## LOC100283201, NAD(P)H dehydrogenase (quinone) in Zea mays [B6TFN1]

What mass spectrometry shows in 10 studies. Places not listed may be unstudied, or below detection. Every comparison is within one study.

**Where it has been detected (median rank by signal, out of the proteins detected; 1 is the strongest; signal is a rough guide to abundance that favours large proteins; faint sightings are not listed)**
* leaf (Zea mays with Bipolaris maydis) | #140 of 680 (1 study)
* root | #260 of 1600 (4 studies, 100 to 470)
* root (Zea mays with Herbaspirillum seropedicae) | #270 of 1000 (1 study)
* leaf | #560 of 1500 (3 studies, 280 to 560)

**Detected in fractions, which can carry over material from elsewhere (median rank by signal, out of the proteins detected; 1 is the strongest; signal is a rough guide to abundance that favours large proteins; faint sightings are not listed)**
* root apoplast, apoplastic fluid | #54 of 1200 (1 study)

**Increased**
* RuBisCO-depleted leaf extracts of maize inbred B73 | drought (10 days) vs well-watered, in inbred B73 | 1.5-fold (n=3)

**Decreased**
* leaves of popcorn maize seedlings of the osmotic-tolerant inbred line 1824-2 | PEG osmotic stress vs control in tolerant line | 3.2-fold (n=3)
* leaves of popcorn maize seedlings of the osmotic-sensitive inbred line 1877-3 | PEG osmotic stress vs control in sensitive line | 5.9-fold (n=3)